Mus musculus Supt3, SPT3, SAGA and STAGA complex component [Q8BVY4]

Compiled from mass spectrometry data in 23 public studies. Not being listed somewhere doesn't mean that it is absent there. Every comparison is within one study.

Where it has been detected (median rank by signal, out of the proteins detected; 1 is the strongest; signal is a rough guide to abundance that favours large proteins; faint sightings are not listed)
• N9 microglia; rank 3500 of 6300 (1 study)
• kidney; rank 4000 of 6800 (1 study)
• B cells; rank 4300 of 7500 (1 study)
• neural progenitor cells; rank 4000 of 6300 (1 study)
• lymph node T cells; rank 4400 of 7000 (1 study)
• NSC-34 cells; rank 4200 of 6300 (1 study)
• mini-oocytes; rank 4100 of 6000 (1 study)
• primary myoblasts; rank 4100 of 6000 (1 study)
• IMG microglial cells; rank 4900 of 7700 (2 studies, 4100 to 5600)
• CD4+ T cells; rank 4900 of 7200 (2 studies, 4600 to 5200)
• blood progenitor cells; rank 5500 of 8300 (1 study)
• hepatoma cells; rank 5700 of 8600 (1 study)
• testis; rank 6000 of 8600 (1 study)
• primary neurons; rank 6300 of 9200 (1 study)
• glomeruli; rank 6600 of 9700 (1 study)

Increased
• Slc6a6 (TauT) knockout vs wild type — Lin-negative leukemia stem cells sorted from spleens of leukemic mice — 1.6x (n=5)

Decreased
• Elp3 knockout vs control, both with 50 nM rapamycin — mouse EPP2 pancreatic cancer cells with doxycycline-induced Cas9 — 1.7x (n=5)
• IgE and IL-4 vs untreated — cultured primary mouse mast cells — quantified only in untreated (n=4)
• IgE and IL-33 vs untreated — cultured primary mouse mast cells — 1.9x (n=4)
• IL-4 and IL-33 vs untreated — cultured primary mouse mast cells — 1.8x (n=4)
• IgE, IL-4 and IL-33 vs untreated — cultured primary mouse mast cells — 2x (n=4)

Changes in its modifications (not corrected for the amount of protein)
• S318 phosphorylation (B0QZW4): HBSS starvation (1 h) vs fed DMEM, in ULK1-re-expressing cells — ULK1/ULK2 double knockout mouse embryonic fibroblasts — 3.7x lower (n=5)
• S325 phosphorylation (Q8BVY4): insulin (100 nM, 10 min) vs no insulin, in control cells — mouse 3T3-L1 adipocytes differentiated in culture — 3.2x higher (n=6)
• S325 phosphorylation (Q8BVY4): insulin (100 nM, 10 min) vs no insulin, in dexamethasone-treated cells — mouse 3T3-L1 adipocytes differentiated in culture — 3.7x higher (n=4)
• S325 phosphorylation (Q8BVY4): quizartinib (24 h) vs untreated — mouse Ba/F3 cells expressing FLT3-ITD with the insertion in the juxtamembrane domain — 3x lower (n=4)
• T275 phosphorylation (B0QZW4): JAK2 V617F vs wild-type JAK2, both untreated — mouse Ba/F3 pro-B cells expressing JAK2 — 1.6x higher (n=4)
• T326 phosphorylation (Q8BVY4): quizartinib (24 h) vs untreated — mouse Ba/F3 cells expressing FLT3-ITD with the insertion in the juxtamembrane domain — 2.3x lower (n=4)